# Protein content of human SK-N-SH neuroblastoma cells infected with Japanese encephalitis virus (1 to 177 of 3195)

Human SK-N-SH neuroblastoma cells were infected with Japanese encephalitis virus (genotype 3, strain RP-9) at a multiplicity of infection of 1 and harvested as whole-cell extracts after 48 hours. This mosquito-borne flavivirus causes encephalitis. Its positive-strand RNA genome is translated as a single polyprotein, which is then cut into the structural and non-structural viral proteins.

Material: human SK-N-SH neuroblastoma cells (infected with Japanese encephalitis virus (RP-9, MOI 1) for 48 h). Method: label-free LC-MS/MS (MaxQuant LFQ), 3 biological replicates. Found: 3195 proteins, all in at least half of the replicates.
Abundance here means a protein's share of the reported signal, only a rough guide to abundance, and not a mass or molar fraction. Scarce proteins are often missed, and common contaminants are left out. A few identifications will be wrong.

| gene | accession | protein name | organism | abundance (%) |
| --- | --- | --- | --- | --- |
| VIM | P08670 | Vimentin | Homo sapiens | 5.9 |
| P32886 | P32886 | Genome polyprotein | Japanese encephalitis virus | 3.7 |
| H4C1 | P62805 | Histone H4 | Homo sapiens | 1.6 |
| LMNA | P02545 | Prelamin-A/C | Homo sapiens | 1.5 |
| HSPA8 | P11142 | Heat shock cognate 71 kDa protein | Homo sapiens | 1.1 |
| FLNA | P21333 | Filamin-A | Homo sapiens | 1.1 |
| ANXA2/ANXA2P2 | P07355 | Annexin A2 | Homo sapiens | 1.1 |
| MYH9 | P35579 | Myosin-9 | Homo sapiens | 1 |
| HSP90AA1 | P07900 | Heat shock protein HSP 90-alpha | Homo sapiens | 0.99 |
| H3-3A | P84243 | Histone H3.3 | Homo sapiens | 0.93 |
| GAPDH | P04406 | Glyceraldehyde-3-phosphate dehydrogenase | Homo sapiens | 0.93 |
| AHNAK | Q09666 | Neuroblast differentiation-associated protein AHNAK | Homo sapiens | 0.86 |
| TUBB2B | Q9BVA1 | Tubulin beta-2B chain | Homo sapiens | 0.77 |
| PKM | P14618 | Pyruvate kinase PKM | Homo sapiens | 0.75 |
| HNRNPA2B1 | P22626 | Heterogeneous nuclear ribonucleoproteins A2/B1 | Homo sapiens | 0.74 |
| HSPA5 | P11021 | Endoplasmic reticulum chaperone BiP | Homo sapiens | 0.74 |
| HSP90B1 | P14625 | Endoplasmin | Homo sapiens | 0.74 |
| ENO1 | P06733 | Alpha-enolase | Homo sapiens | 0.73 |
| EEF1A1/EEF1A1P5 | P68104 | Elongation factor 1-alpha 1 | Homo sapiens | 0.67 |
| HSPD1 | P10809 | 60 kDa heat shock protein, mitochondrial | Homo sapiens | 0.64 |
| TPM4 | P67936 | Tropomyosin alpha-4 chain | Homo sapiens | 0.62 |
| PLEC | Q15149 | Plectin | Homo sapiens | 0.59 |
| ACTN4 | O43707 | Alpha-actinin-4 | Homo sapiens | 0.57 |
| HSP90AB1 | P08238 | Heat shock protein HSP 90-beta | Homo sapiens | 0.55 |
| PPIA | P62937 | Peptidyl-prolyl cis-trans isomerase A | Homo sapiens | 0.53 |
| CFL1 | P23528 | Cofilin-1 | Homo sapiens | 0.52 |
| H2AX | P16104 | Histone H2AX | Homo sapiens | 0.52 |
| HNRNPU | Q00839 | Heterogeneous nuclear ribonucleoprotein U | Homo sapiens | 0.51 |
| MDH2 | P40926 | Malate dehydrogenase, mitochondrial | Homo sapiens | 0.49 |
| CLTC | Q00610 | Clathrin heavy chain 1 | Homo sapiens | 0.48 |
| P4HB | P07237 | Protein disulfide-isomerase | Homo sapiens | 0.48 |
| NPM1 | P06748 | Nucleophosmin | Homo sapiens | 0.47 |
| FLNC | Q14315 | Filamin-C | Homo sapiens | 0.44 |
| HNRNPK | P61978 | Heterogeneous nuclear ribonucleoprotein K | Homo sapiens | 0.44 |
| H1-2 | P16403 | Histone H1.2 | Homo sapiens | 0.43 |
| PDIA3 | P30101 | Protein disulfide-isomerase A3 | Homo sapiens | 0.42 |
| LGALS1 | P09382 | Galectin-1 | Homo sapiens | 0.42 |
| ATP5F1B | P06576 | ATP synthase F(1) complex subunit beta, mitochondrial | Homo sapiens | 0.41 |
| TPI1 | P60174 | Triosephosphate isomerase | Homo sapiens | 0.41 |
| ATP5F1A | P25705 | ATP synthase F(1) complex subunit alpha, mitochondrial | Homo sapiens | 0.41 |
| CALR | P27797 | Calreticulin | Homo sapiens | 0.4 |
| RPS27A/UBA52 | P62979 | Ubiquitin-ribosomal protein eS31 fusion protein | Homo sapiens | 0.38 |
| EEF2 | P13639 | Elongation factor 2 | Homo sapiens | 0.35 |
| H2AC14/H2AC12/H2AJ/… | Q99878 | Histone H2A type 1-J | Homo sapiens | 0.35 |
| CALD1 | Q05682 | Caldesmon | Homo sapiens | 0.33 |
| NCL | P19338 | Nucleolin | Homo sapiens | 0.33 |
| RPL4 | P36578 | Large ribosomal subunit protein uL4 | Homo sapiens | 0.33 |
| MAP1B | P46821 | Microtubule-associated protein 1B | Homo sapiens | 0.3 |
| TUBB | P07437 | Tubulin beta chain | Homo sapiens | 0.29 |
| FASN | P49327 | Fatty acid synthase | Homo sapiens | 0.29 |
| GANAB | Q14697 | Neutral alpha-glucosidase AB | Homo sapiens | 0.29 |
| PFN1 | P07737 | Profilin-1 | Homo sapiens | 0.28 |
| ALDOA | P04075 | Fructose-bisphosphate aldolase A | Homo sapiens | 0.28 |
| HNRNPC | P07910 | Heterogeneous nuclear ribonucleoproteins C1/C2 | Homo sapiens | 0.28 |
| PPIB | P23284 | Peptidyl-prolyl cis-trans isomerase B | Homo sapiens | 0.28 |
| HSPA9 | P38646 | Stress-70 protein, mitochondrial | Homo sapiens | 0.27 |
| PDIA4 | P13667 | Protein disulfide-isomerase A4 | Homo sapiens | 0.27 |
| PRDX1 | Q06830 | Peroxiredoxin-1 | Homo sapiens | 0.27 |
| TAGLN | Q01995 | Transgelin | Homo sapiens | 0.26 |
| TLN1 | Q9Y490 | Talin-1 | Homo sapiens | 0.26 |
| HNRNPM | P52272 | Heterogeneous nuclear ribonucleoprotein M | Homo sapiens | 0.25 |
| HNRNPH1 | P31943 | Heterogeneous nuclear ribonucleoprotein H | Homo sapiens | 0.25 |
| FLNB | O75369 | Filamin-B | Homo sapiens | 0.25 |
| TMSB4X | P62328 | Thymosin beta-4 | Homo sapiens | 0.24 |
| EIF4A1 | P60842 | Eukaryotic initiation factor 4A-I | Homo sapiens | 0.24 |
| H1-5 | P16401 | Histone H1.5 | Homo sapiens | 0.23 |
| FSCN1 | Q16658 | Fascin | Homo sapiens | 0.23 |
| PGK1 | P00558 | Phosphoglycerate kinase 1 | Homo sapiens | 0.23 |
| YWHAE | P62258 | 14-3-3 protein epsilon | Homo sapiens | 0.23 |
| RACK1 | P63244 | Small ribosomal subunit protein RACK1 | Homo sapiens | 0.22 |
| HNRNPL | P14866 | Heterogeneous nuclear ribonucleoprotein L | Homo sapiens | 0.22 |
| HNRNPD | Q14103 | Heterogeneous nuclear ribonucleoprotein D0 | Homo sapiens | 0.22 |
| YBX1 | P67809 | Y-box-binding protein 1 | Homo sapiens | 0.22 |
| VCP | P55072 | Transitional endoplasmic reticulum ATPase | Homo sapiens | 0.22 |
| HNRNPA3 | P51991 | Heterogeneous nuclear ribonucleoprotein A3 | Homo sapiens | 0.22 |
| MATR3 | P43243 | Matrin-3 | Homo sapiens | 0.22 |
| NONO | Q15233 | Non-POU domain-containing octamer-binding protein | Homo sapiens | 0.21 |
| SPTBN1 | Q01082 | Spectrin beta chain, non-erythrocytic 1 | Homo sapiens | 0.21 |
| RPLP2 | P05387 | Large ribosomal subunit protein P2 | Homo sapiens | 0.21 |
| RPL6 | Q02878 | Large ribosomal subunit protein eL6 | Homo sapiens | 0.21 |
| SERPINH1 | P50454 | Serpin H1 | Homo sapiens | 0.21 |
| RPS4X | P62701 | Small ribosomal subunit protein eS4, X isoform | Homo sapiens | 0.2 |
| RPS3A | P61247 | Small ribosomal subunit protein eS1 | Homo sapiens | 0.2 |
| HMGB1/HMGB1P1 | P09429 | High mobility group protein B1 | Homo sapiens | 0.2 |
| HSPE1 | P61604 | 10 kDa heat shock protein, mitochondrial | Homo sapiens | 0.2 |
| RPL3 | P39023 | Large ribosomal subunit protein uL3 | Homo sapiens | 0.2 |
| HSPB1 | P04792 | Heat shock protein beta-1 | Homo sapiens | 0.2 |
| PDIA6 | Q15084 | Protein disulfide-isomerase A6 | Homo sapiens | 0.2 |
| TUFM | P49411 | Elongation factor Tu, mitochondrial | Homo sapiens | 0.2 |
| YWHAZ | P63104 | 14-3-3 protein zeta/delta | Homo sapiens | 0.19 |
| CCT2 | P78371 | T-complex protein 1 subunit beta | Homo sapiens | 0.19 |
| CALM1 | E7EMB3 | Calmodulin | Homo sapiens | 0.19 |
| LMNB1 | P20700 | Lamin-B1 | Homo sapiens | 0.19 |
| TAGLN2 | P37802 | Transgelin-2 | Homo sapiens | 0.19 |
| DHX9 | Q08211 | ATP-dependent RNA helicase A | Homo sapiens | 0.19 |
| CCT8 | P50990 | T-complex protein 1 subunit theta | Homo sapiens | 0.19 |
| TRIM28 | Q13263 | Transcription intermediary factor 1-beta | Homo sapiens | 0.19 |
| TKT | P29401 | Transketolase | Homo sapiens | 0.18 |
| RPL7A | P62424 | Large ribosomal subunit protein eL8 | Homo sapiens | 0.18 |
| RPL13 | P26373 | Large ribosomal subunit protein eL13 | Homo sapiens | 0.18 |
| LRPPRC | P42704 | Leucine-rich PPR motif-containing protein, mitochondrial | Homo sapiens | 0.18 |
| LDHA | P00338 | L-lactate dehydrogenase A chain | Homo sapiens | 0.18 |
| RPS8 | P62241 | Small ribosomal subunit protein eS8 | Homo sapiens | 0.17 |
| PHB1 | P35232 | Prohibitin 1 | Homo sapiens | 0.17 |
| ACTN1 | P12814 | Alpha-actinin-1 | Homo sapiens | 0.17 |
| MARCKS | P29966 | Myristoylated alanine-rich C-kinase substrate | Homo sapiens | 0.17 |
| UBA1 | P22314 | Ubiquitin-like modifier-activating enzyme 1 | Homo sapiens | 0.17 |
| SLC25A6 | P12236 | ADP/ATP translocase 3 | Homo sapiens | 0.17 |
| SFPQ | P23246 | Splicing factor, proline- and glutamine-rich | Homo sapiens | 0.17 |
| RPLP0 | P05388 | Large ribosomal subunit protein uL10 | Homo sapiens | 0.17 |
| VCL | P18206 | Vinculin | Homo sapiens | 0.16 |
| RPSA | P08865 | Small ribosomal subunit protein uS2 | Homo sapiens | 0.16 |
| RPL5 | P46777 | Large ribosomal subunit protein uL18 | Homo sapiens | 0.16 |
| TGM2 | P21980 | Protein-glutamine gamma-glutamyltransferase 2 | Homo sapiens | 0.16 |
| NT5E | P21589 | 5'-nucleotidase | Homo sapiens | 0.16 |
| RBMX | P38159 | RNA-binding motif protein, X chromosome | Homo sapiens | 0.16 |
| PTBP1 | P26599 | Polypyrimidine tract-binding protein 1 | Homo sapiens | 0.15 |
| CCT5 | P48643 | T-complex protein 1 subunit epsilon | Homo sapiens | 0.15 |
| LDHB | P07195 | L-lactate dehydrogenase B chain | Homo sapiens | 0.15 |
| ANXA5 | P08758 | Annexin A5 | Homo sapiens | 0.15 |
| NES | P48681 | Nestin | Homo sapiens | 0.15 |
| DYNC1H1 | Q14204 | Cytoplasmic dynein 1 heavy chain 1 | Homo sapiens | 0.14 |
| CCT3 | P49368 | T-complex protein 1 subunit gamma | Homo sapiens | 0.14 |
| STMN1 | P16949 | Stathmin | Homo sapiens | 0.14 |
| PRKCSH | P14314 | Glucosidase 2 subunit beta | Homo sapiens | 0.14 |
| TCP1 | P17987 | T-complex protein 1 subunit alpha | Homo sapiens | 0.14 |
| VDAC1 | P21796 | Non-selective voltage-gated ion channel VDAC1 | Homo sapiens | 0.14 |
| KPNB1 | Q14974 | Importin subunit beta-1 | Homo sapiens | 0.14 |
| MSN | P26038 | Moesin | Homo sapiens | 0.14 |
| EEF1G | P26641 | Elongation factor 1-gamma | Homo sapiens | 0.14 |
| DPYSL2 | Q16555 | Dihydropyrimidinase-related protein 2 | Homo sapiens | 0.14 |
| ARHGDIA | P52565 | Rho GDP-dissociation inhibitor 1 | Homo sapiens | 0.14 |
| XRCC5 | P13010 | X-ray repair cross-complementing protein 5 | Homo sapiens | 0.14 |
| PRDX2 | P32119 | Peroxiredoxin-2 | Homo sapiens | 0.13 |
| EIF5A/EIF5AL1 | P63241 | Eukaryotic translation initiation factor 5A-1 | Homo sapiens | 0.13 |
| RPL7 | P18124 | Large ribosomal subunit protein uL30 | Homo sapiens | 0.13 |
| ILF3 | Q12906 | Interleukin enhancer-binding factor 3 | Homo sapiens | 0.13 |
| PABPC1/PABPC3 | P11940 | Polyadenylate-binding protein 1 | Homo sapiens | 0.13 |
| RPL8 | P62917 | Large ribosomal subunit protein uL2 | Homo sapiens | 0.13 |
| PTMA | P06454 | Prothymosin alpha | Homo sapiens | 0.13 |
| GNB2 | P62879 | Guanine nucleotide-binding protein G(I)/G(S)/G(T) subunit beta-2 | Homo sapiens | 0.13 |
| SYNCRIP | O60506 | Heterogeneous nuclear ribonucleoprotein Q | Homo sapiens | 0.13 |
| GOT2 | P00505 | Aspartate aminotransferase, mitochondrial | Homo sapiens | 0.13 |
| RAN | P62826 | GTP-binding nuclear protein Ran | Homo sapiens | 0.13 |
| CKAP4 | Q07065 | Cytoskeleton-associated protein 4 | Homo sapiens | 0.13 |
| DDX39B | Q13838 | Spliceosome RNA helicase DDX39B | Homo sapiens | 0.13 |
| GSTP1 | P09211 | Glutathione S-transferase P | Homo sapiens | 0.13 |
| STIP1 | P31948 | Stress-induced-phosphoprotein 1 | Homo sapiens | 0.12 |
| PRDX6 | P30041 | Peroxiredoxin-6 | Homo sapiens | 0.12 |
| CSE1L | P55060 | Exportin-2 | Homo sapiens | 0.12 |
| RPL10/RPL10L | P27635 | Large ribosomal subunit protein uL16 | Homo sapiens | 0.12 |
| PHB2 | Q99623 | Prohibitin-2 | Homo sapiens | 0.12 |
| RPS9 | P46781 | Small ribosomal subunit protein uS4 | Homo sapiens | 0.12 |
| ZYX | Q15942 | Zyxin | Homo sapiens | 0.12 |
| RPS3 | P23396 | Small ribosomal subunit protein uS3 | Homo sapiens | 0.12 |
| RPS18 | P62269 | Small ribosomal subunit protein uS13 | Homo sapiens | 0.12 |
| CALU | O43852 | Calumenin | Homo sapiens | 0.12 |
| DBN1 | Q16643 | Drebrin | Homo sapiens | 0.12 |
| CCT6A | P40227 | T-complex protein 1 subunit zeta | Homo sapiens | 0.12 |
| TXNDC5 | Q8NBS9 | Thioredoxin domain-containing protein 5 | Homo sapiens | 0.12 |
| RPS11 | P62280 | Small ribosomal subunit protein uS17 | Homo sapiens | 0.12 |
| EPRS1 | P07814 | Bifunctional glutamate/proline--tRNA ligase | Homo sapiens | 0.11 |
| RPS2 | P15880 | Small ribosomal subunit protein uS5 | Homo sapiens | 0.11 |
| CCT4 | P50991 | T-complex protein 1 subunit delta | Homo sapiens | 0.11 |
| RPS12 | P25398 | Small ribosomal subunit protein eS12 | Homo sapiens | 0.11 |
| SND1 | Q7KZF4 | Staphylococcal nuclease domain-containing protein 1 | Homo sapiens | 0.11 |
| RPL18 | Q07020 | Large ribosomal subunit protein eL18 | Homo sapiens | 0.11 |
| PRPF19 | Q9UMS4 | Pre-mRNA-processing factor 19 | Homo sapiens | 0.11 |
| YWHAG | P61981 | 14-3-3 protein gamma | Homo sapiens | 0.11 |
| PGAM1 | P18669 | Phosphoglycerate mutase 1 | Homo sapiens | 0.11 |
| RPL17 | P18621 | Large ribosomal subunit protein uL22 | Homo sapiens | 0.11 |
| UCHL1 | P09936 | Ubiquitin carboxyl-terminal hydrolase isozyme L1 | Homo sapiens | 0.11 |
| PRDX3 | P30048 | Thioredoxin-dependent peroxide reductase, mitochondrial | Homo sapiens | 0.11 |
| TUBB3 | Q13509 | Tubulin beta-3 chain | Homo sapiens | 0.11 |
| ITGB1 | P05556 | Integrin beta-1 | Homo sapiens | 0.11 |
| IMMT | Q16891 | MICOS complex subunit MIC60 | Homo sapiens | 0.11 |
| DDX5 | P17844 | Probable ATP-dependent RNA helicase DDX5 | Homo sapiens | 0.11 |

The viral genome polyprotein ranks second, just behind vimentin, so viral proteins make up a large part of the signal 48 hours after infection. The single polyprotein entry pools peptides from all of the processed viral proteins. Below it, the list is dominated by host cytoskeletal proteins, histones, chaperones and glycolytic enzymes.